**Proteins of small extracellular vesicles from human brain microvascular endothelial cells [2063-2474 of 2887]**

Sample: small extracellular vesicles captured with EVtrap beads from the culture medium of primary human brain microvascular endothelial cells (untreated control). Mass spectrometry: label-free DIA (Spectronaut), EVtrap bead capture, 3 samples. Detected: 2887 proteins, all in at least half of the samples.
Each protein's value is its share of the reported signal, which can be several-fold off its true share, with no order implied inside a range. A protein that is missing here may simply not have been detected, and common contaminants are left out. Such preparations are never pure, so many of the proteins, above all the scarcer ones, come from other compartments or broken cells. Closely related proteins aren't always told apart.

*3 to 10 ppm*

| Gene name | Description | Annotated in |
| --- | --- | --- |
| AASDHPPT | L-aminoadipate-semialdehyde dehydrogenase-phosphopantetheinyl transferase | cytoplasm and cytosol |
| ABCC1 | Multidrug resistance-associated protein 1 | cell membrane and basolateral cell membrane |
| ABCF3 | ATP-binding cassette sub-family F member 3 |  |
| ABLIM1 | Actin-binding LIM protein 1 | cytoplasm and cytoskeleton |
| ACAA1 | 3-ketoacyl-CoA thiolase, peroxisomal | peroxisome |
| ACADM | Medium-chain specific acyl-CoA dehydrogenase, mitochondrial | mitochondrion |
| ACTN2 | Alpha-actinin-2 | cytoplasm and myofibril |
| ADAM9 | Disintegrin and metalloproteinase domain-containing protein 9 | cell membrane and secreted |
| ADD3 | Gamma-adducin | cytoplasm and cytoskeleton |
| ADGRL4 | Adhesion G protein-coupled receptor L4 | cell membrane |
| AFDN | Afadin | cell junction and adherens junction |
| AGK | Acylglycerol kinase, mitochondrial | mitochondrion |
| AGL | Glycogen debranching enzyme | cytoplasm |
| AGPS | Alkyldihydroxyacetonephosphate synthase, peroxisomal | peroxisome |
| AK4 | Adenylate kinase 4, mitochondrial | mitochondrion |
| AKAP2 |  |  |
| AKT1 | RAC-alpha serine/threonine-protein kinase | cytoplasm and nucleus |
| ALDH1B1 | Aldehyde dehydrogenase X, mitochondrial | mitochondrion |
| ANAPC1 | Anaphase-promoting complex subunit 1 |  |
| ANKFY1 | Rabankyrin-5 | cytoplasm and endosome membrane |
| ANKRD17 | Ankyrin repeat domain-containing protein 17 | cytoplasm and nucleus |
| ANXA4 | Annexin A4 | zymogen granule membrane |
| APOL2 | Apolipoprotein L2 | cytoplasm |
| ARMC8 | Armadillo repeat-containing protein 8 | nucleus and cytoplasm |
| ASAP1 | Arf-GAP with SH3 domain, ANK repeat and PH domain-containing protein 1 | cytoplasm and membrane |
| B4GALT7 | Beta-1,4-galactosyltransferase 7 | Golgi |
| BABAM2 | BRISC and BRCA1-A complex member 2 | cytoplasm and nucleus |
| BAP18 |  |  |
| BAZ1B | Tyrosine-protein kinase BAZ1B | nucleus |
| BCL2L1 | Bcl-2-like protein 1 | mitochondrion and cytoplasmic vesicle |
| BCL7C | B-cell CLL/lymphoma 7 protein family member C |  |
| BLOC1S1 | Biogenesis of lysosome-related organelles complex 1 subunit 1 | mitochondrion and cytoplasm |
| BOLA2 | BolA-like protein 2 | cytoplasm and nucleus |
| BYSL | Bystin | cytoplasm and nucleus |
| C11orf54 | Ester hydrolase C11orf54 | nucleus and cytoplasm |
| C14orf159 |  |  |
| C21orf33 |  |  |
| CALU | Calumenin | endoplasmic reticulum and Golgi |
| CARS2 | Probable cysteine--tRNA ligase, mitochondrial | mitochondrion |
| CAT | Catalase | peroxisome |
| CBFB | Core-binding factor subunit beta | nucleus |
| CBL | E3 ubiquitin-protein ligase CBL | cytoplasm and cell membrane |
| CCDC50 | Coiled-coil domain-containing protein 50 | cytoplasm |
| CCZ1B/CCZ1 | Vacuolar fusion protein CCZ1 homolog B | lysosome |
| CDC40 | Pre-mRNA-processing factor 17 | nucleus |
| CDC73 | Parafibromin | nucleus |
| CDIPT | CDP-diacylglycerol--inositol 3-phosphatidyltransferase | endoplasmic reticulum and cell membrane |
| CEP170 | Centrosomal protein of 170 kDa | cytoplasm and cytoskeleton |
| CERS2 | Ceramide synthase 2 | endoplasmic reticulum |
| CHMP2A | Charged multivesicular body protein 2a | late endosome membrane and nucleus |
| CHTF18 | Chromosome transmission fidelity protein 18 homolog | nucleus |
| CIAPIN1 | Anamorsin | cytoplasm and nucleus |
| CLASP1 | CLIP-associating protein 1 | cytoplasm and cytoskeleton |
| CLASP2 | CLIP-associating protein 2 | cytoplasm and cytoskeleton |
| CLIP1 | CAP-Gly domain-containing linker protein 1 | cytoplasm and cytoskeleton |
| CLNS1A | Methylosome subunit pICln | cytoplasm and cytosol |
| CLPP | ATP-dependent Clp protease proteolytic subunit, mitochondrial | mitochondrion |
| COL14A1 | Collagen alpha-1(XIV) chain | secreted and extracellular space |
| COMMD7 | COMM domain-containing protein 7 | cytoplasmic vesicle |
| COMMD8 | COMM domain-containing protein 8 | cytoplasm and nucleus |
| COX20 | Cytochrome c oxidase assembly protein COX20, mitochondrial | mitochondrion |
| COX6B1 | Cytochrome c oxidase subunit 6B1 | mitochondrion |
| CPQ | Carboxypeptidase Q | endoplasmic reticulum and Golgi |
| CRYL1 | Lambda-crystallin homolog | cytoplasm |
| CRYZ | Quinone oxidoreductase | cytoplasm |
| CSNK1A1 | Casein kinase I isoform alpha | cytoplasm and cytoskeleton |
| CTTNBP2NL | CTTNBP2 N-terminal-like protein | cell projection and lamellipodium |
| CYB5B | Cytochrome b5 type B | mitochondrion |
| DCTPP1 | dCTP pyrophosphatase 1 | mitochondrion and nucleus |
| DCUN1D1 | DCN1-like protein 1 | nucleus and cytoplasm |
| DCXR | L-xylulose reductase | membrane |
| DDRGK1 | DDRGK domain-containing protein 1 | endoplasmic reticulum |
| DERL1 | Derlin-1 | endoplasmic reticulum |
| DHRS7 | Dehydrogenase/reductase SDR family member 7 | endoplasmic reticulum |
| DHX30 | ATP-dependent RNA helicase DHX30 | cytoplasm and mitochondrion |
| DIP2B | Disco-interacting protein 2 homolog B | cell projection and dendrite |
| DNAJA3 | DnaJ homolog subfamily A member 3, mitochondrial | mitochondrion and cytoplasm |
| DNAJC19 | Mitochondrial import inner membrane translocase subunit TIM14 | mitochondrion |
| DNAJC9 | DnaJ homolog subfamily C member 9 | nucleus and cytoplasm |
| DOCK4 | Dedicator of cytokinesis protein 4 | cell membrane and cell projection |
| DPM3 | Dolichol-phosphate mannosyltransferase subunit 3 | endoplasmic reticulum |
| DRAP1 | Dr1-associated corepressor | nucleus |
| DSCR3 |  |  |
| DYNLT1 | Dynein light chain Tctex-type 1 | Golgi and cytoplasm |
| EDC3 | Enhancer of mRNA-decapping protein 3 | cytoplasm and p-body |
| EEFSEC | Selenocysteine-specific elongation factor | cytoplasm and nucleus |
| EI24 | Etoposide-induced protein 2.4 homolog | nucleus and cytoplasm |
| EIF3M | Eukaryotic translation initiation factor 3 subunit M | cytoplasm |
| ELOB | Elongin-B | nucleus |
| ELP2 | Elongator complex protein 2 | cytoplasm and nucleus |
| ELP3 | Elongator complex protein 3 | cytoplasm and nucleus |
| EMC2 | ER membrane protein complex subunit 2 | endoplasmic reticulum |
| EMC7 | Endoplasmic reticulum membrane protein complex subunit 7 | endoplasmic reticulum |
| ENSA | Alpha-endosulfine | cytoplasm |
| EPN2 | Epsin-2 | cytoplasm and cytoplasmic vesicle |
| ERAP1 | Endoplasmic reticulum aminopeptidase 1 | endoplasmic reticulum |
| ERGIC3 | Endoplasmic reticulum-Golgi intermediate compartment protein 3 | endoplasmic reticulum and Golgi |
| EXOC2 | Exocyst complex component 2 | midbody and midbody ring |
| EXOC3 | Exocyst complex component 3 | cytoplasm and perinuclear region |
| FABP5 | Fatty acid-binding protein 5 | cytoplasm and nucleus |
| FAHD2A | Oxaloacetate tautomerase FAHD2A, mitochondrial | mitochondrion |
| FAM114A1 | Protein NOXP20 | cytoplasm |
| FAM45BP |  |  |
| FAM49A |  |  |
| FAM50A | Protein FAM50A | nucleus |
| FKBP10 | Peptidyl-prolyl cis-trans isomerase FKBP10 | endoplasmic reticulum |
| FKBP9 | Peptidyl-prolyl cis-trans isomerase FKBP9 | endoplasmic reticulum |
| FLAD1 | FAD synthase | mitochondrion and cytoplasm |
| FNBP1L | Formin-binding protein 1-like | cytoplasm and cytoskeleton |
| FNTB | Protein farnesyltransferase subunit beta |  |
| FTSJ3 | pre-rRNA 2'-O-ribose RNA methyltransferase FTSJ3 | nucleus and nucleolus |
| GABPA | GA-binding protein alpha chain | nucleus |
| GAPVD1 | GTPase-activating protein and VPS9 domain-containing protein 1 | membrane and endosome |
| GAR1 | H/ACA ribonucleoprotein complex subunit 1 | nucleus and nucleolus |
| GAS6 | Growth arrest-specific protein 6 | secreted |
| GATAD2B | Transcriptional repressor p66-beta | nucleus and chromosome |
| GLO1 | Lactoylglutathione lyase |  |
| GMPR | GMP reductase 1 |  |
| GNAQ | Guanine nucleotide-binding protein G(q) subunit alpha | cell membrane and Golgi |
| GNB4 | Guanine nucleotide-binding protein subunit beta-4 |  |
| GNL1 | Guanine nucleotide-binding protein-like 1 |  |
| GOLPH3L | Golgi phosphoprotein 3-like | Golgi |
| GPC1 | Glypican-1 | cell membrane and endosome |
| GRB2 | Growth factor receptor-bound protein 2 | nucleus and cytoplasm |
| GRWD1 | Glutamate-rich WD repeat-containing protein 1 | nucleus and nucleolus |
| GSS | Glutathione synthetase |  |
| GTF2A2 | Transcription initiation factor IIA subunit 2 | nucleus |
| GTF2H2/GTF2H2C | General transcription factor IIH subunit 2 | nucleus |
| GYG1 | Glycogenin-1 | cytoplasm and nucleus |
| HACD3 | Very-long-chain (3R)-3-hydroxyacyl-CoA dehydratase 3 | endoplasmic reticulum |
| HEATR1 | HEAT repeat-containing protein 1 | nucleus and nucleolus |
| HEATR3 | HEAT repeat-containing protein 3 |  |
| HERC4 | Probable E3 ubiquitin-protein ligase HERC4 | cytoplasm and cytosol |
| HNRNPH2 | Heterogeneous nuclear ribonucleoprotein H2 | nucleus and nucleoplasm |
| HPF1 | Histone PARylation factor 1 | chromosome and nucleus |
| HSDL1 | Inactive hydroxysteroid dehydrogenase-like protein 1 | mitochondrion |
| HSDL2 | Hydroxysteroid dehydrogenase-like protein 2 | peroxisome and mitochondrion |
| HSPBP1 | Hsp70-binding protein 1 |  |
| HTATSF1 | 17S U2 SnRNP complex component HTATSF1 | nucleus and chromosome |
| ICAM1 | Intercellular adhesion molecule 1 | membrane |
| IGF2BP1 | Insulin-like growth factor 2 mRNA-binding protein 1 | nucleus and cytoplasm |
| IGF2BP2 | Insulin-like growth factor 2 mRNA-binding protein 2 | nucleus and cytoplasm |
| INPPL1 | Phosphatidylinositol 3,4,5-trisphosphate 5-phosphatase 2 | cytoplasm and cytosol |
| INTS3 | Integrator complex subunit 3 | nucleus and cytoplasm |
| ITGB5 | Integrin beta-5 | cell membrane |
| IVD | Isovaleryl-CoA dehydrogenase, mitochondrial | mitochondrion |
| KIF1B | Kinesin-like protein KIF1B | cytoplasm and cytoskeleton |
| KIF1BP |  |  |
| KYAT3 | Kynurenine--oxoglutarate transaminase 3 |  |
| LANCL2 | LanC-like protein 2 | nucleus and cytoplasm |
| LDAH | Lipid droplet-associated hydrolase | lipid droplet and endoplasmic reticulum |
| LEMD2 | LEM domain-containing protein 2 | nucleus and cytoplasm |
| LETM1 | Mitochondrial proton/calcium exchanger protein | mitochondrion |
| LIG4 | DNA ligase 4 | nucleus |
| LNPEP | Leucyl-cystinyl aminopeptidase | cell membrane and secreted |
| LPCAT2 | Lysophosphatidylcholine acyltransferase 2 | endoplasmic reticulum and Golgi |
| LPP | Lipoma-preferred partner | nucleus and cytoplasm |
| LRRFIP1 | Leucine-rich repeat flightless-interacting protein 1 | nucleus and cytoplasm |
| LSG1 | Large subunit GTPase 1 homolog | cytoplasm and endoplasmic reticulum |
| LTA4H | Leukotriene A-4 hydrolase | cytoplasm |
| LYAR | Cell growth-regulating nucleolar protein | nucleus and nucleolus |
| M6PR | Cation-dependent mannose-6-phosphate receptor | lysosome |
| MACROD1 | ADP-ribose glycohydrolase MACROD1 | nucleus |
| MAN1A2 | Mannosyl-oligosaccharide 1,2-alpha-mannosidase IB | Golgi |
| MAP2K6 | Dual specificity mitogen-activated protein kinase kinase 6 | nucleus and cytoplasm |
| MAPK14 | Mitogen-activated protein kinase 14 | cytoplasm and nucleus |
| MCM3AP | Germinal-center associated nuclear protein | nucleus and nuclear pore complex |
| MCM7 | DNA replication licensing factor MCM7 | nucleus and chromosome |
| MDN1 | Midasin | nucleus and nucleolus |
| MET | Hepatocyte growth factor receptor | membrane and secreted |
| METAP1 | Methionine aminopeptidase 1 | cytoplasm |
| METTL7A |  |  |
| MFAP1 | Microfibrillar-associated protein 1 | nucleus |
| MFSD10 | Major facilitator superfamily domain-containing protein 10 | nucleus and cell membrane |
| MGAT2 | Alpha-1,6-mannosyl-glycoprotein 2-beta-N-acetylglucosaminyltransferase | Golgi |
| MGEA5 |  |  |
| MON1B | Vacuolar fusion protein MON1 homolog B |  |
| MRPL13 | Large ribosomal subunit protein uL13m | mitochondrion |
| MRPL17 | Large ribosomal subunit protein bL17m | mitochondrion |
| MRPL38 | Large ribosomal subunit protein mL38 | mitochondrion |
| MRPL43 | Large ribosomal subunit protein mL43 | mitochondrion |
| MRPL45 | Large ribosomal subunit protein mL45 | mitochondrion |
| MRPL49 | Large ribosomal subunit protein mL49 | mitochondrion |
| MRPL50 | Large ribosomal subunit protein mL50 | mitochondrion |
| MRPL53 | Large ribosomal subunit protein mL53 | mitochondrion |
| MRPS22 | Small ribosomal subunit protein mS22 | mitochondrion |
| MRPS23 | Small ribosomal subunit protein mS23 | mitochondrion |
| MRPS24 | Small ribosomal subunit protein uS3m | mitochondrion |
| MRPS27 | Small ribosomal subunit protein mS27 | cytoplasm and mitochondrion |
| MT-ND4 | NADH-ubiquinone oxidoreductase chain 4 | mitochondrion |
| MTCH1 | Mitochondrial carrier homolog 1 | mitochondrion |
| MTX1 | Metaxin-1 | membrane and mitochondrion |
| MTX2 | Metaxin-2 | mitochondrion |
| MUT |  |  |
| MYBBP1A | Myb-binding protein 1A | cytoplasm and nucleus |
| MYO1B | Unconventional myosin-Ib |  |
| NAPRT | Nicotinate phosphoribosyltransferase | cytoplasm and cytosol |
| NCK1 | SH2/SH3 adapter protein NCK1 | cytoplasm and endoplasmic reticulum |
| NDST1 | Bifunctional heparan sulfate N-deacetylase/N-sulfotransferase 1 | Golgi |
| NDUFA7 | NADH dehydrogenase [ubiquinone] 1 alpha subcomplex subunit 7 | mitochondrion |
| NDUFB3 | NADH dehydrogenase [ubiquinone] 1 beta subcomplex subunit 3 | mitochondrion |
| NDUFB8 | NADH dehydrogenase [ubiquinone] 1 beta subcomplex subunit 8, mitochondrial | mitochondrion |
| NDUFS4 | NADH dehydrogenase [ubiquinone] iron-sulfur protein 4, mitochondrial | mitochondrion |
| NDUFS7 | NADH dehydrogenase [ubiquinone] iron-sulfur protein 7, mitochondrial | mitochondrion |
| NDUFS8 | NADH dehydrogenase [ubiquinone] iron-sulfur protein 8, mitochondrial | mitochondrion |
| NEDD4 | E3 ubiquitin-protein ligase NEDD4 | cytoplasm and nucleus |
| NELFB | Negative elongation factor B | nucleus |
| NF2 | Merlin | cell projection and filopodium membrane |
| NFYC | Nuclear transcription factor Y subunit gamma | nucleus |
| NHP2 | H/ACA ribonucleoprotein complex subunit 2 | nucleus and nucleolus |
| NIP7 | 60S ribosome subunit biogenesis protein NIP7 homolog | nucleus and nucleolus |
| NME4 | Nucleoside diphosphate kinase, mitochondrial | mitochondrion |
| NMT2 | Glycylpeptide N-tetradecanoyltransferase 2 | cytoplasm and membrane |
| NOC2L | Nucleolar complex protein 2 homolog | nucleus and nucleoplasm |
| NOL11 | Nucleolar protein 11 | nucleus and nucleolus |
| NOLC1 | Nucleolar and coiled-body phosphoprotein 1 | nucleus and nucleolus |
| NOP10 | H/ACA ribonucleoprotein complex subunit 3 | nucleus and nucleolus |
| NOP16 | Nucleolar protein 16 | nucleus and nucleolus |
| NOVA2 | RNA-binding protein Nova-2 | nucleus |
| NSUN2 | RNA cytosine C(5)-methyltransferase NSUN2 | nucleus and nucleolus |
| NT5C2 | Cytosolic purine 5'-nucleotidase | cytoplasm and cytosol |
| NT5DC2 | 5'-nucleotidase domain-containing protein 2 | cytoplasm |
| NUBP1 | Cytosolic Fe-S cluster assembly factor NUBP1 | cytoplasm and nucleus |
| NUDCD2 | NudC domain-containing protein 2 | chromosome and centromere |
| NUDT16 | U8 snoRNA-decapping enzyme | nucleus and nucleoplasm |
| NUDT9 | ADP-ribose pyrophosphatase, mitochondrial | mitochondrion |
| NUP160 | Nuclear pore complex protein Nup160 | nucleus and nuclear pore complex |
| NUP37 | Nucleoporin Nup37 | chromosome and centromere |
| NUP85 | Nuclear pore complex protein Nup85 | nucleus and nuclear pore complex |
| NXF1 | Nuclear RNA export factor 1 | nucleus and nucleoplasm |
| OVCA2 | Esterase OVCA2 |  |
| OXCT1 | Succinyl-CoA:3-ketoacid coenzyme A transferase 1, mitochondrial | mitochondrion |
| P3H3 | Prolyl 3-hydroxylase 3 | endoplasmic reticulum |
| PAAF1 | Proteasomal ATPase-associated factor 1 |  |
| PACSIN3 | Protein kinase C and casein kinase substrate in neurons protein 3 | cytoplasm and cell membrane |
| PATL1 | Protein PAT1 homolog 1 | cytoplasm and p-body |
| PCDHGC3 | Protocadherin gamma-C3 | cell membrane |
| PCYT2 | Ethanolamine-phosphate cytidylyltransferase |  |
| PDCL | Phosducin-like protein | cell projection and cilium |
| PDE12 | 2',5'-phosphodiesterase 12 | mitochondrion |
| PDP1 | [Pyruvate dehydrogenase [acetyl-transferring]]-phosphatase 1, mitochondrial | mitochondrion |
| PDS5A | Sister chromatid cohesion protein PDS5 homolog A | nucleus |
| PEF1 | Peflin | cytoplasm and endoplasmic reticulum |
| PELP1 | Proline-, glutamic acid- and leucine-rich protein 1 | nucleus and nucleolus |
| PEPD | Xaa-Pro dipeptidase |  |
| PFDN4 | Prefoldin subunit 4 | nucleus and cytoplasm |
| PGRMC1 | Membrane-associated progesterone receptor component 1 | microsome membrane and smooth endoplasmic reticulum membrane |
| PHF6 | PHD finger protein 6 | nucleus and nucleolus |
| PI4K2A | Phosphatidylinositol 4-kinase type 2-alpha | Golgi and membrane raft |
| PIGK | GPI-anchor transamidase | endoplasmic reticulum |
| PITHD1 | PITH domain-containing protein 1 | cytoplasm |
| PLEKHO2 | Pleckstrin homology domain-containing family O member 2 |  |
| PLXNA2 | Plexin-A2 | cell membrane |
| PMPCA | Mitochondrial-processing peptidase subunit alpha | mitochondrion |
| PNKP | Bifunctional polynucleotide phosphatase/kinase | nucleus and chromosome |
| PNN | Pinin | nucleus and cell junction |
| POLR1D |  |  |
| POLR2B | DNA-directed RNA polymerase II subunit RPB2 | nucleus |
| POLR2C | DNA-directed RNA polymerase II subunit RPB3 | nucleus |
| POLR2L | DNA-directed RNA polymerases I, II, and III subunit RPABC5 | nucleus and nucleolus |
| POLR3C | DNA-directed RNA polymerase III subunit RPC3 | nucleus |
| PPP1R12C | Protein phosphatase 1 regulatory subunit 12C | cytoplasm and cytoskeleton |
| PPP2R5C | Serine/threonine-protein phosphatase 2A 56 kDa regulatory subunit gamma isoform | nucleus and chromosome |
| PPP2R5D | Serine/threonine-protein phosphatase 2A 56 kDa regulatory subunit delta isoform | cytoplasm and nucleus |
| PPP4C | Serine/threonine-protein phosphatase 4 catalytic subunit | cytoplasm and nucleus |
| PPP4R1 | Serine/threonine-protein phosphatase 4 regulatory subunit 1 |  |
| PRKAG2 | 5'-AMP-activated protein kinase subunit gamma-2 |  |
| PRKRA | Interferon-inducible double-stranded RNA-dependent protein kinase activator A | cytoplasm and perinuclear region |
| PRPF38A | Pre-mRNA-splicing factor 38A | nucleus |
| PRPS2 | Ribose-phosphate pyrophosphokinase 2 |  |
| PRRC2C | Protein PRRC2C | cytoplasm and stress granule |
| PTCD3 | Small ribosomal subunit protein mS39 | mitochondrion |
| PURA | Transcriptional activator protein Pur-alpha | nucleus |
| PVR | Poliovirus receptor | cell membrane and secreted |
| PXN | Paxillin | cytoplasm and cytoskeleton |
| PYCR1 | Pyrroline-5-carboxylate reductase 1, mitochondrial | mitochondrion |
| PYCR3 | Pyrroline-5-carboxylate reductase 3 | cytoplasm |
| QSOX2 | Sulfhydryl oxidase 2 | membrane and secreted |
| RAB32 | Ras-related protein Rab-32 | mitochondrion and cytoplasmic vesicle |
| RABGAP1 | Rab GTPase-activating protein 1 | cytoplasm and cytosol |
| RABGAP1L |  |  |
| RAD21 | Double-strand-break repair protein rad21 homolog | nucleus and chromosome |
| RAD50 | DNA repair protein RAD50 | nucleus and chromosome |
| RANBP3 | Ran-binding protein 3 | cytoplasm and nucleus |
| RASA1 | Ras GTPase-activating protein 1 | cytoplasm |
| RBM14 | RNA-binding protein 14 | nucleus and nucleolus |
| RBM17 | Splicing factor 45 | nucleus |
| RBM28 | RNA-binding protein 28 | nucleus and nucleolus |
| RBM8A | RNA-binding protein 8A | nucleus and cytoplasm |
| RBPJ | Recombining binding protein suppressor of hairless | nucleus and cytoplasm |
| RER1 | Protein RER1 | Golgi |
| RFK | Riboflavin kinase | cytoplasm |
| RFTN1 | Raftlin | cell membrane and cytoplasm |
| RING1 | E3 ubiquitin-protein ligase RING1 | nucleus |
| RMDN3 | Regulator of microtubule dynamics protein 3 | mitochondrion and cytoplasm |
| RNF213 | E3 ubiquitin-protein ligase RNF213 | cytoplasm and cytosol |
| RRM2B | Ribonucleoside-diphosphate reductase subunit M2 B | cytoplasm and nucleus |
| RRP1B | Ribosomal RNA processing protein 1 homolog B | nucleus and nucleolus |
| SAAL1 | Protein SAAL1 | nucleus |
| SACS | Sacsin | cytoplasm |
| SCAF8 | SR-related and CTD-associated factor 8 | nucleus |
| SCAMP2 | Secretory carrier-associated membrane protein 2 | Golgi and recycling endosome membrane |
| SCAMP3 | Secretory carrier-associated membrane protein 3 | membrane |
| SCARB1 | Scavenger receptor class B member 1 | cell membrane and membrane |
| SCD5 | Stearoyl-CoA desaturase 5 | endoplasmic reticulum |
| SCRN1 | Secernin-1 | cytoplasm |
| SDF2L1 | Stromal cell-derived factor 2-like protein 1 | endoplasmic reticulum |
| SELENBP1 | Methanethiol oxidase | nucleus and cytoplasm |
| SELENOF | Selenoprotein F | endoplasmic reticulum |
| sept.10 |  |  |
| SETD3 | Actin-histidine N-methyltransferase | cytoplasm and nucleus |
| SH3BGRL3 | SH3 domain-binding glutamic acid-rich-like protein 3 | cytoplasm and cytosol |
| SH3GLB2 | Endophilin-B2 | cytoplasm |
| SH3KBP1 | SH3 domain-containing kinase-binding protein 1 | cytoplasm and cytoskeleton |
| SH3PXD2B | SH3 and PX domain-containing protein 2B | cytoplasm and cell projection |
| SHMT1 | Serine hydroxymethyltransferase, cytosolic | cytoplasm |
| SLC16A1 | Monocarboxylate transporter 1 | cell membrane and basolateral cell membrane |
| SLC17A5 | Sialin | basolateral cell membrane and cytoplasmic vesicle |
| SLC27A4 | Long-chain fatty acid transport protein 4 | endoplasmic reticulum |
| SLC29A1 | Equilibrative nucleoside transporter 1 | basolateral cell membrane and apical cell membrane |
| SLC2A3 | Solute carrier family 2, facilitated glucose transporter member 3 | cell membrane and perikaryon |
| SLC35A4 |  |  |
| SLC4A1AP | Kanadaptin | nucleus and cytoplasm |
| SMARCE1 | SWI/SNF-related matrix-associated actin-dependent regulator of chromatin subfamily E member 1 | nucleus |
| SMCHD1 | Structural maintenance of chromosomes flexible hinge domain-containing protein 1 | chromosome |
| SNAP23 | Synaptosomal-associated protein 23 | cell membrane and synapse |
| SNF8 | Vacuolar-sorting protein SNF8 | cytoplasm and endosome membrane |
| SNX12 | Sorting nexin-12 | membrane |
| SNX5 | Sorting nexin-5 | endosome and early endosome |
| SPAG5 | Sperm-associated antigen 5 | cytoplasm and cytoskeleton |
| SPECC1L | Cytospin-A | cytoplasm and cytoskeleton |
| SRPK2 | SRSF protein kinase 2 | cytoplasm and nucleus |
| SRRM1 | Serine/arginine repetitive matrix protein 1 | nucleus |
| STARD3NL | STARD3 N-terminal-like protein | late endosome membrane |
| STK24 | Serine/threonine-protein kinase 24 | cytoplasm and nucleus |
| STK26 | Serine/threonine-protein kinase 26 | cytoplasm and Golgi |
| STRN4 | Striatin-4 | cytoplasm |
| SUN2 | SUN domain-containing protein 2 | nucleus and endosome membrane |
| SUPT5H | Transcription elongation factor SPT5 | nucleus |
| SVIL | Supervillin | cell membrane and cytoplasm |
| SYMPK | Symplekin | cytoplasm and cytoskeleton |
| SYNE2 | Nesprin-2 | nucleus and sarcoplasmic reticulum membrane |
| SYNJ2 | Synaptojanin-2 | cytoplasm and cell membrane |
| SYNJ2BP | Synaptojanin-2-binding protein | mitochondrion |
| TACC1 | Transforming acidic coiled-coil-containing protein 1 | cytoplasm and nucleus |
| TAOK1 | Serine/threonine-protein kinase TAO1 | cytoplasm |
| TAOK3 | Serine/threonine-protein kinase TAO3 | cytoplasm and cell membrane |
| TBCA | Tubulin-specific chaperone A | cytoplasm and cytoskeleton |
| TELO2 | Telomere length regulation protein TEL2 homolog | cytoplasm and membrane |
| THOC1 | THO complex subunit 1 | nucleus and nucleoplasm |
| THOC2 | THO complex subunit 2 | nucleus and cytoplasm |
| THOC3 | THO complex subunit 3 | nucleus |
| THOC6 | THO complex subunit 6 | nucleus |
| THOP1 | Thimet oligopeptidase | cytoplasm |
| TIA1 | Cytotoxic granule associated RNA binding protein TIA1 | nucleus and cytoplasm |
| TIMM50 | Mitochondrial import inner membrane translocase subunit TIM50 | mitochondrion and nucleus |
| TIMM8A | Mitochondrial import inner membrane translocase subunit Tim8 A | mitochondrion |
| TIMM9 | Mitochondrial import inner membrane translocase subunit Tim9 | mitochondrion |
| TMED3 | Transmembrane emp24 domain-containing protein 3 | endoplasmic reticulum and Golgi |
| TMEM11 | Transmembrane protein 11, mitochondrial | mitochondrion |
| TNC | Tenascin | secreted and extracellular space |
| TNFAIP2 | Tumor necrosis factor alpha-induced protein 2 |  |
| TOR1AIP2 |  |  |
| TOR2A |  |  |
| TOR4A | Torsin-4A | membrane |
| TPD52L2 | Tumor protein D54 |  |
| TPP2 | Tripeptidyl-peptidase 2 | cytoplasm and nucleus |
| TPRKB | EKC/KEOPS complex subunit TPRKB | cytoplasm and cytosol |
| TPST1 | Protein-tyrosine sulfotransferase 1 | Golgi |
| TRIM26 | Tripartite motif-containing protein 26 | cytoplasm and nucleus |
| TRIP13 | Pachytene checkpoint protein 2 homolog |  |
| TRMT112 | Multifunctional methyltransferase subunit TRM112-like protein | nucleus and nucleoplasm |
| TRNT1 | CCA tRNA nucleotidyltransferase 1, mitochondrial | mitochondrion and cytoplasm |
| TSPAN9 | Tetraspanin-9 | membrane |
| TTC37 |  |  |
| TUBGCP2 | Gamma-tubulin complex component 2 | cytoplasm and cytoskeleton |
| UBAP2L | Ubiquitin-associated protein 2-like | nucleus and chromosome |
| UBE2O | (E3-independent) E2 ubiquitin-conjugating enzyme | cytoplasm and nucleus |
| UBE3C | Ubiquitin-protein ligase E3C |  |
| UBE4B | Ubiquitin conjugation factor E4 B | cytoplasm and nucleus |
| UFC1 | Ubiquitin-fold modifier-conjugating enzyme 1 |  |
| UHRF2 | E3 ubiquitin-protein ligase UHRF2 | nucleus and chromosome |
| UMPS | Uridine 5'-monophosphate synthase |  |
| UQCRB | Cytochrome b-c1 complex subunit 7 | mitochondrion |
| UROD | Uroporphyrinogen decarboxylase | cytoplasm and cytosol |
| USP36 | Ubiquitin carboxyl-terminal hydrolase 36 | nucleus and nucleolus |
| UTP15 | U3 small nucleolar RNA-associated protein 15 homolog | nucleus and nucleolus |
| UTP4 | U3 small nucleolar RNA-associated protein 4 homolog | nucleus and nucleolus |
| VCAM1 | Vascular cell adhesion protein 1 | cell membrane and secreted |
| VKORC1 | Vitamin K epoxide reductase complex subunit 1 | endoplasmic reticulum |
| VPS11 | Vacuolar protein sorting-associated protein 11 homolog | endosome and late endosome membrane |
| VPS16 | Vacuolar protein sorting-associated protein 16 homolog | late endosome membrane and lysosome |
| VPS26B | Vacuolar protein sorting-associated protein 26B | cytoplasm and membrane |
| VPS33B | Vacuolar protein sorting-associated protein 33B | late endosome membrane and lysosome |
| VPS36 | Vacuolar protein-sorting-associated protein 36 | cytoplasm and endosome |
| VPS4A | Vacuolar protein sorting-associated protein 4A | late endosome membrane and midbody |
| VPS53 | Vacuolar protein sorting-associated protein 53 homolog | Golgi and endosome membrane |
| VWA5A | von Willebrand factor A domain-containing protein 5A |  |
| WBP11 | WW domain-binding protein 11 | nucleus and cytoplasm |
| WDR18 | WD repeat-containing protein 18 | nucleus and nucleolus |
| WDR48 | WD repeat-containing protein 48 | nucleus and cytoplasm |
| WDR55 | WD repeat-containing protein 55 | nucleus and nucleolus |
| WDR61 |  |  |
| WDR82 | WD repeat-containing protein 82 | nucleus and chromosome |
| WNK1 | Serine/threonine-protein kinase WNK1 | cytoplasm and nucleus |
| XRN1 | 5'-3' exoribonuclease 1 | cytoplasm |
| YIF1B | Protein YIF1B | endoplasmic reticulum and Golgi |
| YY1 | Transcriptional repressor protein YY1 | nucleus |
| ZC3H18 | Zinc finger CCCH domain-containing protein 18 | nucleus |
| ZC3HAV1 | Zinc finger CCCH-type antiviral protein 1 | cytoplasm and nucleus |
| ZNF638 | Zinc finger protein 638 | nucleus |
| ZW10 | Centromere/kinetochore protein zw10 homolog | cytoplasm and endoplasmic reticulum |